**Rpn10 (26S proteasome non-ATPase regulatory subunit 4), Drosophila melanogaster**

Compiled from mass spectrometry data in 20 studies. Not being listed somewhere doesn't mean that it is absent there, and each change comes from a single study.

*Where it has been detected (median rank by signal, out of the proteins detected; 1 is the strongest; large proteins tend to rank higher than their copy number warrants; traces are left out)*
- testis: no. 380 of 5700 (1 study)
- preblastoderm embryo extract: no. 310 of 2500 (1 study)
- prepupa: no. 540 of 6900 (1 study)
- S2R+ cells: no. 570 of 4200 (1 study)
- larva: no. 940 of 5100 (2 studies, 730 to 1200)
- midgut: no. 590 of 1900 (2 studies, 530 to 640)
- flight muscle: no. 660 of 2200 (1 study)
- whole body: no. 800 of 3100 (3 studies, 640 to 1000)
- head: no. 1100 of 4600 (4 studies, 430 to 1300)
- S2 cells (Drosophila melanogaster with Cricket paralysis virus): no. 610 of 1400 (1 study)
- S2 cells: no. 630 of 1400 (1 study)
- male accessory gland: no. 1000 of 1500 (1 study)
- female reproductive tract: no. 1100 of 1700 (1 study)

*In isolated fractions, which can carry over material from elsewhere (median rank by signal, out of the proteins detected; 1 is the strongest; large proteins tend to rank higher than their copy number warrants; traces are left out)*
- L2-4 cells, cytoplasm: no. 250 of 3300 (1 study)
- L2-4 cells, membranes: no. 370 of 3900 (1 study)
- L2-4 cells, soluble nuclear extract: no. 410 of 3800 (1 study)
- L2-4 cells, chromatin: no. 580 of 3400 (1 study)
- L2-4 cells, final pellet: no. 860 of 3300 (1 study)

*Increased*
- indirect flight muscles of adult Drosophila melanogaster | salm knockdown vs wild type | 1.5× (n=2)

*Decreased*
- whole third instar Drosophila melanogaster larvae | heterozygous dilp1 mutation vs mtDNA mutator alone | 1.5× (n=4)

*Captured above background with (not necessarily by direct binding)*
- anti-V5 pull-downs from Drosophila melanogaster S2 cells | V5-Sting pull-down vs EGFP control | 2.2× (n=6)

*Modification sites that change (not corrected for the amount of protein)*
- K126 SUMOylation (diGly remnant on lysine) (P55035): ovaries of adult Drosophila melanogaster, Ni-affinity purified and K-GG enriched | 6xHis-SUMO-TR pull-down vs wild-type control pull-down | quantified only in His-SUMO (n=3)